== TRAP C4-dicarboxylate transport system permease subunit DctP (dctP1) in Rhodobacter capsulatus ==

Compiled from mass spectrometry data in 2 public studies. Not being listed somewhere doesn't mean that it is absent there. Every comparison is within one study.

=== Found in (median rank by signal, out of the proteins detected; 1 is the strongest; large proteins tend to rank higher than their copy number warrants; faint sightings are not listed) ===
  cultured cells [rank 210 of 1300 (2 studies, 200 to 220)]

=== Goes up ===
  nifA1 nifA2 double deletion vs wild type, no molybdate [Rhodobacter capsulatus cells grown phototrophically in RCV minimal medium with serine]: 1.7× (n=3)
  nifA1 nifA2 double deletion vs wild type, with 10 µM molybdate [Rhodobacter capsulatus cells grown phototrophically in RCV minimal medium with serine]: 2.1× (n=3)

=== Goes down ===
  mopA mopB double deletion vs wild type, with 10 µM molybdate [Rhodobacter capsulatus cells grown phototrophically in RCV minimal medium with serine]: 2.7× (n=3)